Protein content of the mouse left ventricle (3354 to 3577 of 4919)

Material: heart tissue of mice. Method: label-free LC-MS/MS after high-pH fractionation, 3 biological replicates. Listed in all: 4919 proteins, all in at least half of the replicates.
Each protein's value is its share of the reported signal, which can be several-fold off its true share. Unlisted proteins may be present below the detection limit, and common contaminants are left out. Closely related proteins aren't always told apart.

3354. Engulfment and cell motility protein 1 (Elmo1)	5.7 ppm
3355. Molybdenum cofactor biosynthesis protein 1 (Mocs1)	5.7 ppm
3356. Protein FAM50A (Fam50a)	5.7 ppm
3357. CD9 antigen (Cd9)	5.7 ppm
3358. Tripartite motif-containing protein 3 (Trim3)	5.7 ppm
3359. ketohexokinase (Khk)	5.7 ppm
3360. Probable cytosolic iron-sulfur protein assembly protein CIAO1 (Ciao1)	5.7 ppm
3361. Uncharacterized protein C1orf198 homolog (ENSMUSG00000031983)	5.7 ppm
3362. Focal adhesion kinase 1 (Ptk2)	5.7 ppm
3363. Alpha-actinin-3 (Actn3)	5.7 ppm
3364. NmrA-like family domain-containing protein 1 (Nmral1)	5.7 ppm
3365. polypyrimidine tract binding protein 3 (Ptbp3)	5.7 ppm
3366. predicted gene 20521 (Gm20521)	5.7 ppm
3367. Cell cycle control protein 50A (Tmem30a)	5.7 ppm
3368. SPRY domain-containing protein 7 (Spryd7)	5.7 ppm
3369. Transcriptional repressor p66-beta (Gatad2b)	5.7 ppm
3370. Luc7-like protein 3 (Luc7l3)	5.7 ppm
3371. CDC42 effector protein (Rho GTPase binding) 1 (Cdc42ep1)	5.7 ppm
3372. exportin 7 (Xpo7)	5.6 ppm
3373. Type 2 phosphatidylinositol 4,5-bisphosphate 4-phosphatase (Pip4p2)	5.6 ppm
3374. UBX domain protein 7 (Ubxn7)	5.6 ppm
3375. Cyclin-dependent kinase 16 (Cdk16)	5.6 ppm
3376. Very-long-chain (3R)-3-hydroxyacyl-CoA dehydratase 2 (Hacd2)	5.6 ppm
3377. Phosphatidylserine lipase ABHD16A (Abhd16a)	5.6 ppm
3378. Nucleolar protein 56 (Nop56)	5.6 ppm
3379. Ras-related GTP-binding protein C (Rragc)	5.6 ppm
3380. WD40 repeat-containing protein SMU1 (Smu1)	5.6 ppm
3381. Kinesin-like protein KIF2A (Kif2a)	5.6 ppm
3382. Pseudouridylate synthase RPUSD4, mitochondrial (Rpusd4)	5.6 ppm
3383. Apolipoprotein C-IV (Apoc4)	5.6 ppm
3384. Trafficking protein particle complex subunit 10 (Trappc10)	5.5 ppm
3385. Translocation protein SEC63 homolog (Sec63)	5.5 ppm
3386. ATPase family AAA domain-containing protein 5 (Atad5)	5.5 ppm
3387. RB1-inducible coiled-coil protein 1 (Rb1cc1)	5.5 ppm
3388. Myc box-dependent-interacting protein 1 (Bin1)	5.5 ppm
3389. Integrin beta-4 (Itgb4)	5.5 ppm
3390. Mannan-binding lectin serine protease 1 (Masp1)	5.5 ppm
3391. integrin beta 5 (Itgb5)	5.5 ppm
3392. Thrombospondin-4 (Thbs4)	5.5 ppm
3393. Rho guanine nucleotide exchange factor 6 (Arhgef6)	5.5 ppm
3394. Alpha-taxilin (Txlna)	5.5 ppm
3395. Guanine nucleotide exchange factor MSS4 (Rabif)	5.5 ppm
3396. Phosphoribosyl pyrophosphate synthase-associated protein 2 (Prpsap2)	5.5 ppm
3397. Cold shock domain-containing protein C2 (Csdc2)	5.5 ppm
3398. Poly(A) RNA polymerase, mitochondrial (Mtpap)	5.5 ppm
3399. rRNA methyltransferase 1, mitochondrial (Mrm1)	5.4 ppm
3400. regulatory associated protein of MTOR, complex 1 (Rptor)	5.4 ppm
3401. Multiple inositol polyphosphate phosphatase 1 (Minpp1)	5.4 ppm
3402. UPF0696 protein C11orf68 homolog (Bles03)	5.4 ppm
3403. Dematin (Dmtn)	5.4 ppm
3404. Centromere/kinetochore protein zw10 homolog (Zw10)	5.4 ppm
3405. Adenylyltransferase and sulfurtransferase MOCS3 (Mocs3)	5.4 ppm
3406. Peroxisomal biogenesis factor 3 (Pex3)	5.4 ppm
3407. Endonuclease domain-containing 1 protein (Endod1)	5.4 ppm
3408. Protein scribble homolog (Scrib)	5.4 ppm
3409. Translin (Tsn)	5.4 ppm
3410. Actin nucleation-promoting factor WASL (Wasl)	5.4 ppm
3411. Ubiquitin-ribosomal protein eL40 fusion protein (Uba52/Ubb/Ubc)	5.4 ppm
3412. U4/U6 small nuclear ribonucleoprotein Prp4 (Prpf4)	5.4 ppm
3413. RIKEN cDNA 1110057K04 gene (Ldah)	5.4 ppm
3414. Phosphorylase b kinase regulatory subunit beta (Phkb)	5.3 ppm
3415. Dual specificity calcium/calmodulin-dependent 3',5'-cyclic nucleotide phosphodiesterase 1C (Pde1c)	5.3 ppm
3416. Splicing factor C9orf78 homolog (BC005624)	5.3 ppm
3417. Heterogeneous nuclear ribonucleoprotein A3 (Hnrnpa3)	5.3 ppm
3418. thiopurine methyltransferase (Tpmt)	5.3 ppm
3419. Resistin (Retn)	5.3 ppm
3420. ring finger protein 213 (Rnf213)	5.3 ppm
3421. FERM domain-containing protein 8 (Frmd8)	5.3 ppm
3422. N-fatty-acyl-amino acid synthase/hydrolase PM20D1 (Pm20d1)	5.3 ppm
3423. YTH domain-containing family protein 2 (Ythdf2)	5.3 ppm
3424. Serine/threonine-protein phosphatase PP1-gamma catalytic subunit (Ppp1cc)	5.3 ppm
3425. Cysteine sulfinic acid decarboxylase (Csad)	5.3 ppm
3426. Ephrin type-A receptor 4 (Epha4)	5.3 ppm
3427. importin 9 (Ipo9)	5.3 ppm
3428. COMM domain containing 5 (Commd5)	5.3 ppm
3429. SWI/SNF-related matrix-associated actin-dependent regulator of chromatin subfamily A member 4 (Smarca4)	5.3 ppm
3430. Protein O-glucosyltransferase 2 (Poglut2)	5.2 ppm
3431. Protein transport protein Sec23B (Sec23b)	5.2 ppm
3432. DCN1, defective in cullin neddylation 1, domain containing 1 (S. cerevisiae) (Dcun1d1)	5.2 ppm
3433. Myosin-7 (Myh7)	5.2 ppm
3434. Phosphatidylinositol 3-kinase regulatory subunit alpha (Pik3r1)	5.2 ppm
3435. Ubiquitin-conjugating enzyme E2 B (Ube2b)	5.2 ppm
3436. Dual specificity phosphatase 28 (Dusp28)	5.2 ppm
3437. Proteasome activator complex subunit 4 (Psme4)	5.2 ppm
3438. Signal transducer and transcription activator 6 (Stat6)	5.2 ppm
3439. SNARE-associated protein Snapin (Snapin)	5.2 ppm
3440. Sickle tail protein (Skt)	5.2 ppm
3441. Biogenesis of lysosome-related organelles complex 1 subunit 1 (Bloc1s1)	5.2 ppm
3442. Ral GTPase activating protein, alpha subunit 1 (Ralgapa1)	5.2 ppm
3443. microtubule associated serine/threonine kinase 2 (Mast2)	5.2 ppm
3444. Solute carrier family 38 member 10 (Slc38a10)	5.2 ppm
3445. tuberous sclerosis 2 (Tsc2)	5.2 ppm
3446. SPARC-like protein 1 (Sparcl1)	5.2 ppm
3447. selenoprotein (Selenof)	5.1 ppm
3448. Replication protein A 32 kDa subunit (Rpa2)	5.1 ppm
3449. Vacuolar protein sorting-associated protein 26C (Vps26c)	5.1 ppm
3450. La-related protein 7 (Larp7)	5.1 ppm
3451. Signal transducer and activator of transcription 5A (Stat5a)	5.1 ppm
3452. Splicing factor 3B subunit 5 (Sf3b5)	5.1 ppm
3453. Interferon-induced 35 kDa protein homolog (Ifi35)	5.1 ppm
3454. Large ribosomal subunit protein bL33m (Mrpl33)	5.1 ppm
3455. Arf-GAP domain and FG repeat-containing protein 2 (Agfg2)	5.1 ppm
3456. leucine rich repeat containing 1 (Lrrc1)	5.1 ppm
3457. KIF-binding protein (Kifbp)	5.1 ppm
3458. Pericentriolar material 1 protein (Pcm1)	5.1 ppm
3459. Protein FAM185A (Fam185a)	5.1 ppm
3460. Protein kinase C delta type (Prkcd)	5.1 ppm
3461. expressed sequence AI182371 (AI182371)	5 ppm
3462. Induced myeloid leukemia cell differentiation protein Mcl-1 homolog (Mcl1)	5 ppm
3463. Platelet-activating factor acetylhydrolase IB subunit alpha1 (Pafah1b3)	5 ppm
3464. Ubiquitin-like modifier-activating enzyme ATG7 (Atg7)	5 ppm
3465. Vacuolar fusion protein CCZ1 homolog (Ccz1)	5 ppm
3466. STAM-binding protein (Stambp)	5 ppm
3467. Casein kinase II subunit alpha' (Csnk2a2)	5 ppm
3468. Geranylgeranyl pyrophosphate synthase (Ggps1)	5 ppm
3469. D-aminoacyl-tRNA deacylase 1 (Dtd1)	5 ppm
3470. Trem-like transcript 1 protein (Treml1)	5 ppm
3471. Microtubule-associated protein 1 light chain 3 beta (Map1lc3b)	5 ppm
3472. Exocyst complex component 5 (Exoc5)	5 ppm
3473. Protein Dr1 (Dr1)	5 ppm
3474. Protein EFR3 homolog A (Efr3a)	5 ppm
3475. neuroblastoma amplified sequence (Nbas)	5 ppm
3476. Mannosyl-oligosaccharide glucosidase (Mogs)	5 ppm
3477. Glutaredoxin-like protein C5orf63 homolog (ENSMUSG00000024592)	5 ppm
3478. Striatin-interacting proteins 2 (Strip2)	5 ppm
3479. Exosome complex exonuclease RRP44 (Dis3)	5 ppm
3480. Myeloid differentiation primary response protein MyD88 (Myd88)	5 ppm
3481. transcription factor EB (Tfeb)	5 ppm
3482. GTP-binding protein 10 (Gtpbp10)	5 ppm
3483. Transcriptional repressor CTCF (Ctcf)	5 ppm
3484. Cleavage stimulation factor subunit 2 (Cstf2)	5 ppm
3485. Crk-like protein (Crkl)	5 ppm
3486. Nucleobindin-2 (Nucb2)	5 ppm
3487. Tyrosine-protein phosphatase non-receptor type 12 (Ptpn12)	5 ppm
3488. Cap-specific mRNA (nucleoside-2'-O-)-methyltransferase 1 (Cmtr1)	5 ppm
3489. mitochondrial translation optimization 1 homolog (S. cerevisiae) (Mto1)	4.9 ppm
3490. Syntaxin-18 (Stx18)	4.9 ppm
3491. SCY1-like 1 (S. cerevisiae) (Scyl1)	4.9 ppm
3492. Protein odr-4 homolog (Odr4)	4.9 ppm
3493. GATOR2 complex protein MIOS (Mios)	4.9 ppm
3494. Protein phosphatase 1 regulatory subunit 21 (Ppp1r21)	4.9 ppm
3495. Ectonucleoside triphosphate diphosphohydrolase 2 (Entpd2)	4.9 ppm
3496. Nuclear pore complex protein Nup214 (Nup214)	4.9 ppm
3497. diacylglycerol kinase zeta (Dgkz)	4.9 ppm
3498. Guanylate cyclase soluble subunit alpha-1 (Gucy1a1)	4.9 ppm
3499. solute carrier family 12, member 2 (Slc12a2)	4.9 ppm
3500. Thioredoxin domain-containing protein 9 (Txndc9)	4.9 ppm
3501. mcf.2 transforming sequence-like (Mcf2l)	4.9 ppm
3502. Glutathione S-transferase theta-3 (Gstt3)	4.8 ppm
3503. Carbonic anhydrase 14 (Ca14)	4.8 ppm
3504. Transmembrane protein 177 (Tmem177)	4.8 ppm
3505. Bridge-like lipid transfer protein family member 2 (Bltp2)	4.8 ppm
3506. Protein PBDC1 (Pbdc1)	4.8 ppm
3507. Tudor domain-containing protein 3 (Tdrd3)	4.8 ppm
3508. E3 ubiquitin-protein ligase UBR1 (Ubr1)	4.8 ppm
3509. Very-long-chain (3R)-3-hydroxyacyl-CoA dehydratase 3 (Hacd3)	4.8 ppm
3510. TRAF-type zinc finger domain-containing protein 1 (Trafd1)	4.8 ppm
3511. complement component 1, s subcomponent 1 (C1s1)	4.8 ppm
3512. Dynactin subunit 5 (Dctn5)	4.8 ppm
3513. Peptidyl-prolyl cis-trans isomerase FKBP7 (Fkbp7)	4.8 ppm
3514. Ubiquitin carboxyl-terminal hydrolase MINDY-1 (Mindy1)	4.8 ppm
3515. Golgi-resident adenosine 3',5'-bisphosphate 3'-phosphatase (Bpnt2)	4.8 ppm
3516. Ubiquitin-conjugating enzyme E2 R1 (Cdc34)	4.8 ppm
3517. Protein disulfide-isomerase A5 (Pdia5)	4.8 ppm
3518. Ubiquitin carboxyl-terminal hydrolase 25 (Usp25)	4.8 ppm
3519. MAP kinase-activated protein kinase 3 (Mapkapk3)	4.8 ppm
3520. PRP40 pre-mRNA processing factor 40 homolog A (yeast) (Prpf40a)	4.8 ppm
3521. T-complex protein 11-like protein 2 (Tcp11l2)	4.8 ppm
3522. Casein kinase I isoform delta (Csnk1d)	4.8 ppm
3523. LEM domain-containing protein 2 (Lemd2)	4.8 ppm
3524. Catechol O-methyltransferase domain-containing protein 1 (Comtd1)	4.8 ppm
3525. Translation initiation factor IF-3, mitochondrial (Mtif3)	4.7 ppm
3526. O-phosphoseryl-tRNA(Sec) selenium transferase (Sepsecs)	4.7 ppm
3527. Myelin expression factor 2 (Myef2)	4.7 ppm
3528. target of myb1-like 1 (chicken) (Tom1l1)	4.7 ppm
3529. Tyrosine-protein phosphatase non-receptor type 1 (Ptpn1)	4.7 ppm
3530. COMM domain-containing protein 2 (Commd2)	4.7 ppm
3531. Myotubularin-related protein 5 (Sbf1)	4.7 ppm
3532. Deoxyhypusine hydroxylase (Dohh)	4.7 ppm
3533. cGMP-dependent 3',5'-cyclic phosphodiesterase (Pde2a)	4.7 ppm
3534. Dynactin subunit 6 (Dctn6)	4.7 ppm
3535. Calcium/calmodulin-dependent protein kinase type II subunit alpha (Camk2a)	4.7 ppm
3536. Guanine nucleotide-binding protein subunit alpha-13 (Gna13)	4.7 ppm
3537. D-aminoacyl-tRNA deacylase 2 (Dtd2)	4.7 ppm
3538. serine/arginine-rich splicing factor 4 (Srsf4)	4.7 ppm
3539. Protein-L-isoaspartate O-methyltransferase domain-containing protein 1 (Pcmtd1)	4.7 ppm
3540. prefoldin 4 (Pfdn4)	4.7 ppm
3541. Translin-associated protein X (Tsnax)	4.7 ppm
3542. Transport and Golgi organization protein 6 homolog (Tango6)	4.7 ppm
3543. Ribonucleoside-diphosphate reductase large subunit (Rrm1)	4.7 ppm
3544. Guanine nucleotide-binding protein subunit beta-5 (Gnb5)	4.7 ppm
3545. adrenergic receptor kinase, beta 1 (Grk2)	4.7 ppm
3546. U4/U6 small nuclear ribonucleoprotein Prp31 (Prpf31)	4.6 ppm
3547. intersectin 2 (Itsn2)	4.6 ppm
3548. Thyroid receptor-interacting protein 6 (Trip6)	4.6 ppm
3549. Protein sel-1 homolog 1 (Sel1l)	4.6 ppm
3550. Galectin-9 (Lgals9)	4.6 ppm
3551. 5-taurinomethyluridine-[tRNA] synthase subunit GTPB3, mitochondrial (Gtpbp3)	4.6 ppm
3552. Zinc finger CCCH domain-containing protein 14 (Zc3h14)	4.6 ppm
3553. Phosphorylase b kinase gamma catalytic chain, skeletal muscle/heart isoform (Phkg1)	4.6 ppm
3554. Myotonin-protein kinase (Dmpk)	4.6 ppm
3555. Lipid droplet-regulating VLDL assembly factor AUP1 (Aup1)	4.6 ppm
3556. armadillo repeat gene deleted in velo-cardio-facial syndrome (Arvcf)	4.6 ppm
3557. TSC22 domain family protein 3 (Tsc22d3)	4.6 ppm
3558. ER membrane protein complex subunit 3 (Emc3)	4.6 ppm
3559. DIS3-like exonuclease 2 (Dis3l2)	4.6 ppm
3560. WD repeat-containing protein 82 (Wdr82)	4.6 ppm
3561. Myeloid-associated differentiation marker (Myadm)	4.6 ppm
3562. GDP-fucose protein O-fucosyltransferase 2 (Pofut2)	4.6 ppm
3563. Starch-binding domain-containing protein 1 (Stbd1)	4.6 ppm
3564. Butyrophilin-like protein 9 (Btnl9)	4.6 ppm
3565. Peroxisomal biogenesis factor 39 (Pex39)	4.5 ppm
3566. Uracil phosphoribosyltransferase homolog (Uprt)	4.5 ppm
3567. Protein Smaug homolog 1 (Samd4a)	4.5 ppm
3568. Caveolin-2 (Cav2)	4.5 ppm
3569. Secretory carrier-associated membrane protein 2 (Scamp2)	4.5 ppm
3570. Torsin-1A-interacting protein 2 (Tor1aip2)	4.5 ppm
3571. Protein PET117 homolog, mitochondrial (Pet117)	4.5 ppm
3572. Thrombomodulin (Thbd)	4.5 ppm
3573. E3 ubiquitin-protein ligase DTX3L (Dtx3l)	4.5 ppm
3574. Selenide, water dikinase 2 (Sephs2)	4.5 ppm
3575. Multiple coagulation factor deficiency protein 2 homolog (Mcfd2)	4.5 ppm
3576. Immunity-related GTPase family Q protein (Irgq)	4.5 ppm
3577. MAP kinase-interacting serine/threonine kinase 1 (Mknk1)	4.5 ppm